EOG090X07TT – deoxyhypusine synthase, Daphnia magna

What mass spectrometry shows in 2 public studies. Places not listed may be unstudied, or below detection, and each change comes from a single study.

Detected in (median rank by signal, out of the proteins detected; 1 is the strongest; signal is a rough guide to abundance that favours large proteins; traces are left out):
• gut	no. 1800 of 5000 (1 study)
• whole organism	no. 1400 of 2300 (1 study)
• whole body	no. 2200 of 4400 (1 study)